# Glutaminase liver isoform, mitochondrial (GLS2), Homo sapiens [Q9UI32]

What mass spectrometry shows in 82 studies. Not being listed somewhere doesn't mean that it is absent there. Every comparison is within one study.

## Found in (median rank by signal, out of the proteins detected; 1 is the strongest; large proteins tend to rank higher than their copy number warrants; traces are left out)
  T-REx-293 cells; no. 60 of 8900 (1 study)
  LS174T cells; no. 79 of 6000 (1 study)
  SK-MEL-2 cells; no. 500 of 6600 (1 study)
  LPS141 cells; no. 600 of 6600 (1 study)
  patient-derived tumoroids; no. 620 of 6600 (1 study)
  NCI-H2030 cells; no. 700 of 6200 (1 study)
  occipital cortex; no. 570 of 3800 (1 study)
  parietal cortex; no. 760 of 3700 (1 study)
  primary hepatocytes; no. 980 of 4900 (3 studies, 970 to 2100)
  liver; no. 1200 of 4700 (19 studies, middle half 1000 to 1600)
  hepatocytes; no. 1000 of 3500 (7 studies, 800 to 1700)
  temporal lobe; no. 1100 of 3800 (1 study)
  medulla oblongata; no. 1300 of 2900 (1 study)
  thyroid; no. 1400 of 2200 (1 study)
  hepatocyte spheroids; no. 1800 of 3200 (3 studies, 1400 to 2000)
  cerebral cortex; no. 2600 of 6100 (2 studies, 1600 to 3500)
  exocrine pancreas; no. 2700 of 5800 (2 studies, 2000 to 3300)
  frontal cortex; no. 2700 of 5300 (2 studies, 770 to 4600)
  melanoma cells; no. 3200 of 7400 (1 study)
  NCI-H660 cells; no. 3700 of 9500 (1 study)
  MelJuSo cells; no. 3200 of 6700 (1 study)
  liver metastasis; no. 3400 of 7000 (1 study)
  retinal pigment epithelium; no. 3400 of 7100 (1 study)
  VL-17A cells; no. 3400 of 6100 (1 study)
  prefrontal cortex; no. 4300 of 8500 (1 study)
  metastatic pancreatic ductal adenocarcinoma tumor; no. 3900 of 7000 (1 study)
  blastocyst; no. 3700 of 5800 (1 study)
  pancreatic islets; no. 4100 of 6900 (1 study)
  colorectal tumor; no. 5000 of 10000 (1 study)
  liver spheroids; no. 3900 of 5900 (1 study)
  induced hepatocytes; no. 4000 of 5900 (1 study)
  intestinal organoid monolayers; no. 4200 of 6300 (1 study)
  SW1463 cells; no. 4900 of 8600 (1 study)
  Merkel cell carcinoma xenograft tumor (Homo sapiens with Mus musculus); no. 5500 of 11000 (1 study)
  intestinal organoid monolayers (Homo sapiens with microbial community); no. 4400 of 6300 (1 study)
  gastric cancer cell lines; no. 4800 of 7500 (1 study)
  SW480 cells; no. 4900 of 7700 (4 studies, 1100 to 5900)
  white matter; no. 4700 of 6900 (1 study)
  LNCaP cells; no. 5500 of 8800 (1 study)
  lymphoma cell lines; no. 5700 of 9100 (1 study)
  TT cells; no. 5500 of 8100 (1 study)
  HEK293T cells; no. 5500 of 8100 (1 study)
  ovarian tumor; no. 5800 of 8900 (1 study)
  KYSE-270 cells; no. 5700 of 8300 (1 study)
  LS180 cells; no. 7500 of 11000 (1 study)

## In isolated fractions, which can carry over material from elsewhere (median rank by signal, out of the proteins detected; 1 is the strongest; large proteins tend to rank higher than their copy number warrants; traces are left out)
  liver, mitochondria; no. 100 of 480 (1 study)
  NCI-H358 cells in decellularized lung scaffold, extracellular matrix extract (Homo sapiens with Rattus norvegicus); no. 480 of 3000 (1 study)
  liver, low-speed pellet; no. 1000 of 3600 (1 study)

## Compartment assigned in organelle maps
  mitochondrion; NCI-H1975 cells
  nucleus (UniProt gives mitochondrion); NCI-H727 cells

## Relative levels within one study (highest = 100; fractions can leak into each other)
  biliary tract cancer cell lines 100, thyroid cancer cells 16, prostate cancer cell lines 13
  HCC1143 cells 100, MDA-MB-157 cells 90, T47D cells 87, BT-20 cells 70, down to SUM149PT cells 46
  MDA-MB-453 cells 100, MDA-MB-468 cells 27, HCC1937 cells 18, HCC1599 cells 17, down to BT-549 cells 5
  hepatocytes 100, hepatic stellate cells 2
  NALM-16 cells 100, CCRF-SB cells 29, LC4-1 cells 24, COG-LL-356h cells 24, down to P12-ICHIKAWA cells 11

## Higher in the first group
  22Rv1 prostate cancer cells vs benign RWPE-1 cells, both in MEM [human 22Rv1 prostate cancer cells vs human RWPE-1 benign prostate epithelial cells]: 4.4x (n=3)
  PRMT6 knockout vs none, both in JMJD5 knockout cells [human HepG2 cells]: 1.6x (n=3)
  induced hepatocytes vs iPSCs, both control [induced hepatocytes differentiated from human iPSCs in culture vs human induced pluripotent stem cells]: 1.5x (n=5)
  Ngn2-induced neurons (18 days) vs hiPSCs [human hiPSC-derived Ngn2-induced neurons vs human hiPSCs]: 99x (n=2)
  H1N1 (MOI 5, 48 h) vs mock infection [human iPSC-derived (KOLF2.1J) neurons differentiated for 21 days]: 2.6x (n=3)
  LNCaP prostate cancer cells vs benign RWPE-1 cells, both in MEM [human LNCaP prostate cancer cells vs human RWPE-1 benign prostate epithelial cells]: 3.2x (n=3)

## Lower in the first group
  c9+FTLD-TDP vs healthy control [brain tissue from human donors]: 1.8x (n=10)
  Alzheimer's disease (Braak 4-6) vs non-demented controls (Braak 0-3) [frontal cortex tissue homogenates from human donors]: 1.6x (n=30)
  cerebral amyloid angiopathy vs non-demented controls (Braak 0-3) [frontal cortex tissue homogenates from human donors]: 2.3x (n=5)
  iPSC 201B7 vs parental dermal fibroblasts [human induced pluripotent stem cells 201B7 vs human dermal fibroblasts HDF1388 in culture]: 3.7x (n=3)
  hepatocellular carcinoma tumor vs adjacent non-tumor tissue [liver tissue from patients with hepatocellular carcinoma]: 7.2x (n=124)
  hepatocellular carcinoma tumor vs matched adjacent non-tumor tissue [liver tissue of hepatocellular carcinoma patients]: 3.2x (n=8)
  lymphocyte-rich hepatocellular carcinoma vs adjacent normal tissue [formalin-fixed paraffin-embedded liver tissue from patients with hepatocellular carcinoma]: 2.9x (n=13)
  hepatocellular carcinoma tumor vs adjacent non-tumorous liver [immune cell-depleted cell pellets (tumor, hepatocyte and stromal cells) from liver tissue of patients with hepatocellular carcinoma]: 15x (n=29)
  long-term estrogen-deprived (LTED) vs parental, both serum-starved and unstimulated [human MCF7 breast cancer cells]: quantified only in parental 0 min (n=3)
  long-term estrogen-deprived (LTED) cells in their own estrogen-free medium vs parental cells in normal medium [human MCF7 breast cancer cells]: quantified only in parental (n=3)
  radioresistant vs parental (radiosensitive) [human MDA-MB-231 triple-negative breast cancer cells]: 1.7x (n=3)
  48 h after enzymatic dissociation vs undissociated monolayer [human induced pluripotent stem cell-derived retinal pigment epithelium monolayers]: 1.4x (n=3)

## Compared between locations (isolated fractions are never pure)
  membrane/organelle fraction vs cytosol, resting cells [Homo sapiens CD4+ T cells]: 5.7x higher (n=3)
  hepatic stellate cells vs hepatocytes [Homo sapiens]: 40x lower (n=3)
  PC3 vs 22RV1 cells, both vehicle controls in full medium [Homo sapiens]: 45x lower (n=2)